YTHDC2 (3'-5' RNA helicase YTHDC2), Homo sapiens [Q9H6S0] (entries 1 to 269 of 539)

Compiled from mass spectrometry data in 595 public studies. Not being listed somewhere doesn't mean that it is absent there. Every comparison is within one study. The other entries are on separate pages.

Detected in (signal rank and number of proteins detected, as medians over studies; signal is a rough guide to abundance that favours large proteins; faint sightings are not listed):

NCI-H929 cells; rank 420 of 8500 (1 study)
D283 Med cells; rank 540 of 9600 (1 study)
JJN-3 cells; rank 610 of 8400 (1 study)
OCI-Ly1 cells; rank 960 of 7900 (1 study)
renal proximal tubular epithelial cells; rank 990 of 7500 (1 study)
SNU-C5 cells (Homo sapiens with Escherichia coli); rank 1100 of 9100 (1 study)
renal proximal tubular epithelial cells (Homo sapiens with BK polyomavirus); rank 1000 of 7500 (1 study)
MDA-MB-468 cells; rank 1100 of 8200 (2 studies, 580 to 1500)
MDA-MB-231-LM2 cells; rank 870 of 5600 (1 study)
decidua; rank 510 of 1900 (1 study)
LP-1 cells; rank 1100 of 8100 (1 study)
SNU-C5 cells; rank 1100 of 8000 (1 study)
LS180 cells; rank 1300 of 11000 (1 study)
SK-BR-3 cells; rank 960 of 5600 (1 study)
induced hepatocytes; rank 980 of 5900 (1 study)
A549 cells (Homo sapiens with Simian adenovirus Y25 with Severe acute respiratory syndrome coronavirus 2); rank 1000 of 6400 (1 study)
OPM-2 cells; rank 1200 of 8100 (1 study)
cultured breast cell line; rank 1100 of 6900 (1 study)
testis; rank 1100 of 5700 (1 study)
LM2 cells; rank 1200 of 7400 (1 study)
activated CD4+ T cells; rank 830 of 3400 (1 study)
NALM-6 cells; rank 1300 of 8100 (1 study)
Flp-In 293 cells; rank 1400 of 7700 (1 study)
Ishikawa cells; rank 1200 of 5400 (2 studies, 670 to 1800)
patient-derived glioblastoma cells; rank 1100 of 4100 (1 study)
Flp-In T-REx 293 cells; rank 1600 of 8300 (1 study)
A549-hACE2 cells; rank 1400 of 6700 (1 study)
urothelial cells (Homo sapiens with BK polyomavirus); rank 1500 of 7500 (1 study)
GP2d cells; rank 1400 of 6200 (1 study)
A549-hACE2 cells (Homo sapiens with Severe acute respiratory syndrome coronavirus 2); rank 1400 of 6700 (1 study)
embryoid bodies; rank 1500 of 7200 (1 study)
HEK293 Flp-In cells; rank 1700 of 8400 (1 study)
RC-K8 cells; rank 1600 of 7800 (1 study)
SK-MEL-28 cells; rank 1900 of 11000 (1 study)
urothelial cells; rank 1600 of 7500 (1 study)
pleura; rank 1400 of 5500 (1 study)
ovarian clear cell carcinoma cells; rank 1500 of 6100 (1 study)
LS1034 cells; rank 1700 of 7900 (1 study)
ARPE-19 cells; rank 1600 of 6600 (2 studies, 770 to 2400)
THP-1 macrophages (Homo sapiens with Vaccinia virus); rank 1700 of 7200 (1 study)
T-REx-293 cells; rank 1700 of 7100 (2 studies, 1300 to 2000)
low-grade serous ovarian cancer cells; rank 1200 of 3400 (1 study)
HBEC3-KT cells; rank 1400 of 4600 (1 study)
NCI-H292 cells; rank 1600 of 6000 (1 study)
cultured cancer cells; rank 1900 of 8300 (1 study)
kidney tubular epithelial cells; rank 2100 of 9200 (1 study)
dermal microvascular endothelial cells; rank 1800 of 6700 (2 studies, 910 to 2700)
1321N1 cells; rank 2300 of 11000 (1 study)
KM12L4a cells; rank 1700 of 5600 (1 study)
MEL202 R625G-DEG cells; rank 2100 of 7900 (1 study)
bone marrow plasma cells; rank 1800 of 5900 (1 study)
HPAC cells; rank 1900 of 6100 (1 study)
OVCAR-8 cells; rank 1900 of 6300 (2 studies, 1300 to 2500)
cancer cell lines; rank 2000 of 6900 (2 studies, 1700 to 2400)
SKOV3-IP1 cells; rank 1900 of 6300 (1 study)
LNCaP cells; rank 1900 of 6300 (5 studies, 1300 to 3100)
293T cells (Homo sapiens with Severe acute respiratory syndrome coronavirus 2); rank 2100 of 7600 (1 study)
bone marrow mesenchymal stem cells; rank 2100 of 7100 (1 study)
organotypic epidermis; rank 2100 of 6700 (1 study)
HCT-15 cells; rank 1900 of 5400 (1 study)
liver sinusoidal endothelial cells; rank 2100 of 6800 (1 study)
Burkitt lymphoma tumor; rank 1800 of 4900 (1 study)
foreskin fibroblasts; rank 2200 of 7200 (1 study)
HEK293 cells; rank 2100 of 6600 (39 studies, middle half 1600 to 2700)
HL-60 cells; rank 2000 of 5700 (3 studies, 940 to 3500)
HAP1 cells; rank 2200 of 7100 (11 studies, middle half 1900 to 2500)
LPS141 cells; rank 2200 of 6600 (1 study)
induced pluripotent stem cells; rank 2400 of 7800 (13 studies, middle half 1800 to 3100)
A549 cells (Homo sapiens with Influenza B virus); rank 2000 of 5300 (1 study)
H460 cells; rank 2200 of 6500 (1 study)
dermal lymphatic endothelial cells; rank 1900 of 4600 (1 study)
imBMEP-A cells; rank 1600 of 3500 (1 study)
HEK293T cells; rank 2100 of 5700 (34 studies, middle half 1500 to 2600)
DU145 cells; rank 2200 of 6200 (2 studies, 1500 to 2900)
colon cancer cells; rank 2200 of 6100 (1 study)
head and neck squamous cell carcinoma tumor; rank 2700 of 9200 (1 study)
A549 cells (Homo sapiens with Human adenovirus C serotype 5); rank 2100 of 5600 (1 study)
KBM-7 cells; rank 2500 of 7500 (1 study)
osteoblasts; rank 2400 of 7100 (1 study)
HMy2.C1R cells; rank 2500 of 7700 (1 study)
SNU-423 cells; rank 2300 of 6600 (1 study)
SUM159PT cells; rank 2200 of 6000 (4 studies, 850 to 3200)
293T cells; rank 2100 of 5400 (2 studies, 2000 to 2200)
U1 cells (Homo sapiens with Human immunodeficiency virus 1); rank 2300 of 6400 (1 study)
SCaBER cells; rank 2100 of 5400 (1 study)
SK-MEL-2 cells; rank 2300 of 6600 (1 study)
cervical squamous cell carcinoma cells; rank 2300 of 6300 (1 study)
AML cells; rank 2300 of 6000 (3 studies, 1000 to 4300)
U937 cells; rank 2200 of 5800 (5 studies, 1400 to 3700)
AsPC-1 cells; rank 2400 of 6700 (1 study)
Ewing sarcoma cells; rank 2600 of 7300 (1 study)
iPSC-derived microglia; rank 2500 of 6700 (2 studies, 1600 to 3300)
glioma stem cells; rank 2500 of 7000 (3 studies, 2500 to 3300)
U251 cells; rank 2500 of 6600 (2 studies, 2300 to 2600)
BE(2)-C cells; rank 2600 of 7400 (1 study)
NCI-H1975 cells; rank 2700 of 7900 (1 study)
pluripotent stem cells; rank 2300 of 5600 (1 study)
A2780 cells; rank 2600 of 7300 (3 studies, 2500 to 2700)
MDA-MB-231 cells; rank 2400 of 6300 (16 studies, middle half 1900 to 3400)
giant cell tumor of bone cells; rank 2600 of 7000 (1 study)
SNU-387 cells; rank 2400 of 6300 (2 studies, 1200 to 3700)
HCT116 cells; rank 2500 of 6700 (19 studies, middle half 2100 to 3500)
TIG-3 cells; rank 2500 of 6700 (1 study)
MM.1S cells; rank 2400 of 6100 (6 studies, 340 to 3500)
HFFF-TERT fibroblasts (Homo sapiens with Human betaherpesvirus 5); rank 2600 of 7000 (2 studies, 2500 to 2700)
pericytes; rank 2500 of 6500 (1 study)
colorectal tumor; rank 3100 of 10000 (1 study)
osteosarcoma cells; rank 2700 of 7100 (1 study)
HEK293A cells; rank 2100 of 4400 (1 study)
GAMG cells; rank 2600 of 7000 (2 studies, 2500 to 2800)
HaCaT cells (Homo sapiens with Human alphaherpesvirus 1); rank 2400 of 5800 (1 study)
DLD-1 cells; rank 2600 of 6600 (5 studies, 980 to 5100)
Ramos cells; rank 2400 of 5500 (4 studies, 2000 to 2700)
BLM cells; rank 2800 of 7700 (1 study)
pancreatic tumor; rank 2900 of 8200 (2 studies, 2700 to 3100)
glioblastoma cells; rank 2600 of 6800 (4 studies, 910 to 4200)
Panc 10.05 cells; rank 2400 of 5500 (1 study)
pancreatic cancer cells; rank 2700 of 7000 (2 studies, 2600 to 2700)
HFFF-TERT fibroblasts; rank 2700 of 6900 (2 studies, 2600 to 2800)
A549 cells (Homo sapiens with Influenza A virus); rank 2700 of 7100 (4 studies, 2300 to 3900)
hematopoietic stem cells; rank 1900 of 3500 (1 study)
mesenchymal stem cells; rank 2700 of 6900 (2 studies, 2000 to 3300)
DAOY cells; rank 2500 of 5900 (2 studies, 2100 to 2900)
NCI-H1568 cells; rank 2700 of 7200 (1 study)
Merkel cell carcinoma xenograft tumor (Homo sapiens with Mus musculus); rank 3400 of 11000 (1 study)
HFFF2 cells (Homo sapiens with Human betaherpesvirus 5); rank 2700 of 6800 (1 study)
K029A cells; rank 2700 of 6600 (1 study)
COR-L24 cells; rank 3000 of 8500 (1 study)
Huh7 cells (Homo sapiens with Severe acute respiratory syndrome coronavirus 2); rank 2900 of 7600 (1 study)
heart left ventricle; rank 2700 of 6800 (2 studies, 930 to 4500)
TEX cells; rank 2700 of 6800 (1 study)
HCCLM3 cells; rank 2500 of 5800 (1 study)
A549-ACE2 cells; rank 2500 of 5700 (3 studies, 1500 to 3500)
LM3 cells; rank 2400 of 5300 (1 study)
EA.hy926 cells; rank 2900 of 7900 (2 studies, 2900 to 3000)
CD4+ T cells; rank 2900 of 7700 (2 studies, 2800 to 3000)
HFFF-TERT fibroblasts (Homo sapiens with Vaccinia virus); rank 2800 of 6900 (2 studies, 2700 to 2900)
BT-549 cells; rank 2800 of 7200 (2 studies, 1900 to 3800)
MIA PaCa-2 cells; rank 2600 of 6100 (8 studies, middle half 1800 to 3300)
Hep3B2.1-7 cells; rank 2700 of 6600 (1 study)
fibroblasts (Homo sapiens with human cytomegalovirus); rank 2700 of 6600 (1 study)
pericytes (Homo sapiens with Severe acute respiratory syndrome coronavirus 2); rank 2700 of 6500 (1 study)
HT-1080 cells; rank 3100 of 8500 (2 studies, 2700 to 3500)
brain microvascular endothelial cells; rank 2500 of 5300 (3 studies, 2400 to 4900)
LX-2 cells; rank 2900 of 7300 (2 studies, 2300 to 3500)
UM-UC-3 cells; rank 2500 of 5200 (1 study)
colorectal cancer organoids; rank 2700 of 6300 (2 studies, 2100 to 3300)
RCC4 cells; rank 2700 of 6300 (1 study)
pericytes (Homo sapiens with Human immunodeficiency virus 1 with Severe acute respiratory syndrome coronavirus 2); rank 2800 of 6500 (1 study)
BT-474 cells; rank 3000 of 7700 (2 studies, 1400 to 4700)
hESC-derived organoids; rank 2900 of 7200 (1 study)
MFM223 and MDA-MB-231 cells; rank 2900 of 6900 (1 study)
HaCaT cells; rank 3200 of 8400 (3 studies, 2100 to 3900)
iPSC-derived macrophages; rank 2900 of 7200 (2 studies, 2400 to 3400)
A549-ACE2 cells (Homo sapiens with Severe acute respiratory syndrome coronavirus 2); rank 2600 of 5700 (3 studies, 1500 to 3700)
mesangial cells; rank 2900 of 6800 (1 study)
bladder cancer cell lines; rank 2400 of 4900 (1 study)
H9 embryonic stem cells; rank 2400 of 4600 (1 study)
THP-1 macrophages; rank 2800 of 6300 (2 studies, 1800 to 3800)
Huh1 cells; rank 2700 of 5900 (2 studies, 1900 to 3500)
A549 cells; rank 2900 of 6700 (22 studies, middle half 2000 to 3400)
MNT-1 cells; rank 2700 of 5800 (2 studies, 1700 to 3700)
iPSC-derived neuronal cells; rank 3100 of 7600 (1 study)
HFFF2 cells; rank 2900 of 6700 (1 study)
QBI-293 cells; rank 3000 of 7000 (1 study)
HEK293T cells (Homo sapiens with Severe acute respiratory syndrome coronavirus 2); rank 2600 of 5200 (1 study)
patient-derived tumoroids; rank 2900 of 6600 (1 study)
K562 cells; rank 3000 of 6900 (17 studies, middle half 1800 to 3500)
22Rv1 cells; rank 2800 of 6000 (5 studies, 2300 to 3700)
Hs 578T cells; rank 2600 of 5500 (1 study)
tumor; rank 2800 of 6200 (1 study)
KM12 cells; rank 2700 of 5500 (2 studies, 2400 to 2900)
OECM-1 cells; rank 2900 of 6700 (1 study)
U2OS cells; rank 3100 of 7400 (7 studies, 2400 to 4700)
MCF10A cells; rank 3100 of 7300 (4 studies, 780 to 3600)
SaOS-2 cells; rank 3000 of 7000 (1 study)
PNT1A cells; rank 2600 of 5300 (1 study)
CHME3 cells; rank 2200 of 3800 (1 study)
hTERT RPE-1 cells; rank 3200 of 7800 (2 studies, 2100 to 4400)
T cells; rank 2600 of 5300 (2 studies, 1600 to 3700)
Jurkat cells; rank 3100 of 7100 (10 studies, middle half 2700 to 3700)
Huh7 cells; rank 3200 of 7600 (7 studies, 2300 to 4600)
fibroblasts (Homo sapiens with Murine respirovirus); rank 3100 of 7300 (1 study)
iPSC-derived neural cells; rank 3300 of 8300 (1 study)
embryonic stem cells; rank 3100 of 7200 (5 studies, 1500 to 5000)
Huh7 cells (Homo sapiens with MERS coronavirus); rank 3100 of 6900 (1 study)
dental pulp stem cells; rank 2400 of 4400 (1 study)
endothelial colony forming cells; rank 3400 of 8300 (1 study)
BT-20 cells; rank 3400 of 8100 (1 study)
VCaP cells; rank 3000 of 6300 (2 studies, 2700 to 3300)
esophagus; rank 2900 of 6000 (1 study)
OE33 cells; rank 2800 of 5500 (1 study)
NCI-H660 cells; rank 3700 of 9500 (1 study)
MOLT-4 cells; rank 2800 of 5600 (2 studies, 2800 to 2900)
MRC-5 cells; rank 2900 of 5900 (1 study)
PLB-985 cells; rank 2900 of 5900 (1 study)
skin tumor; rank 3100 of 6500 (1 study)
SK-MEL-147 cells; rank 3400 of 8000 (1 study)
skin fibroblasts; rank 2900 of 5700 (3 studies, 2000 to 6100)
temporal artery; rank 2500 of 4200 (1 study)
KM12SM cells; rank 3200 of 6700 (1 study)
T47D cells; rank 2900 of 5600 (5 studies, 880 to 3100)
fibroblasts; rank 3300 of 7300 (3 studies, 3200 to 3900)
synovial membrane; rank 3300 of 7000 (1 study)
KMS-34 cells; rank 2700 of 4700 (1 study)
iPSC-derived cardiomyocytes; rank 3600 of 8600 (2 studies, 2800 to 4400)
LNCaP AI cells; rank 3200 of 6700 (1 study)
MRC-5 cells (Homo sapiens with Simian adenovirus Y25 with Severe acute respiratory syndrome coronavirus 2); rank 3000 of 5900 (1 study)
pelvis; rank 2900 of 5400 (1 study)
MKL-1 cells (Homo sapiens with Merkel cell polyomavirus); rank 2500 of 3900 (1 study)
breast tumor; rank 3000 of 5800 (2 studies, 2800 to 3200)
trophectoderm-like cells; rank 3700 of 8600 (1 study)
RPMI-8226 cells; rank 3100 of 6200 (2 studies, 2300 to 3900)
A1847 cells; rank 2600 of 4400 (1 study)
skin organoid epidermis; rank 3300 of 7100 (1 study)
SCC13 cells; rank 2600 of 4400 (1 study)
PC-3 cells; rank 3200 of 6400 (9 studies, middle half 2800 to 3700)
vertebra bone marrow; rank 2900 of 5400 (1 study)
SK-OV-3 cells; rank 2800 of 4900 (2 studies, 2700 to 2900)
MelJuSo cells; rank 3300 of 6700 (1 study)
glioblastoma stem cells; rank 2300 of 3400 (1 study)
pelvis bone marrow; rank 3000 of 5500 (1 study)
HUVEC-CS cells; rank 3100 of 5900 (1 study)
iPSC-derived dopaminergic neurons; rank 3700 of 8800 (1 study)
Kasumi-1 cells; rank 2900 of 5200 (2 studies, 2700 to 3100)
NB1 cells; rank 3700 of 8300 (2 studies, 3200 to 4100)
MOLM-13 cells; rank 3500 of 7600 (2 studies, 3400 to 3600)
KCNR cells; rank 3800 of 8700 (1 study)
SD-1 cells; rank 3100 of 5700 (1 study)
Ewing sarcoma xenograft tumors (Homo sapiens with Mus musculus); rank 3000 of 5600 (1 study)
HepG2 cells; rank 3500 of 7400 (14 studies, middle half 3000 to 4100)
PSN1 cells; rank 3800 of 8900 (1 study)
keratinocytes; rank 2900 of 4900 (1 study)
induced neurons; rank 3800 of 8700 (2 studies, 3600 to 4000)
Mast97 cells; rank 3800 of 8700 (1 study)
SW620 cells; rank 3400 of 6800 (3 studies, 2900 to 3800)
SH-SY5Y cells; rank 3700 of 8000 (10 studies, middle half 3300 to 4200)
MEG-01 cells; rank 3500 of 7300 (2 studies, 3000 to 4100)
hepatocytes; rank 2900 of 4800 (2 studies, 2800 to 2900)
H441 cells; rank 3600 of 7700 (2 studies, 3600 to 3700)
THP-1 cells (Homo sapiens with Semliki Forest virus); rank 2900 of 4900 (1 study)
monocyte-derived mature dendritic cells (Homo sapiens with Human alphaherpesvirus 2); rank 2600 of 3800 (1 study)
KYSE-270 cells; rank 3800 of 8300 (1 study)
RS4;11 cells; rank 3200 of 5800 (1 study)
MV4-11 cells; rank 3500 of 7000 (4 studies, 3300 to 4000)
intestinal epithelial cell monolayers; rank 3100 of 5500 (1 study)
liver endothelial cells; rank 3900 of 8400 (1 study)
SK-N-BE(2) cells; rank 3400 of 6600 (2 studies, 3200 to 3600)
peripheral blood mononuclear cells; rank 3200 of 5700 (2 studies, 3000 to 3300)
C-28/I2 cells; rank 2600 of 3800 (1 study)
JHOC-5 cells; rank 3500 of 6900 (2 studies)
EOL-1 cells; rank 3200 of 5900 (1 study)
iPSC-derived cardiac cells; rank 3500 of 6800 (1 study)
liver; rank 3500 of 6900 (2 studies, 2200 to 4900)
MAST109 cells; rank 4000 of 8700 (1 study)
occipital artery; rank 2800 of 4200 (1 study)
tumor pericytes; rank 3200 of 5600 (1 study)
aortic smooth muscle cells; rank 3100 of 5300 (1 study)
pancreatic stellate cells; rank 2800 of 4200 (1 study)
1BR3-hTERT cells; rank 3700 of 7400 (1 study)
vertebra; rank 3300 of 5700 (1 study)
MCF-7 cells; rank 3700 of 7200 (13 studies, middle half 2900 to 4100)
VL-17A cells; rank 3400 of 6100 (1 study)
SIG-M5 cells; rank 3300 of 5800 (1 study)
coronary artery endothelial cells; rank 3000 of 4800 (1 study)
RKO cells; rank 3700 of 7100 (4 studies, 2300 to 4500)
SW480 cells; rank 3600 of 6900 (7 studies, 1800 to 4800)
A431 cells; rank 3900 of 8000 (2 studies, 2800 to 5000)
THP-1 cells; rank 3400 of 6100 (8 studies, middle half 2800 to 3600)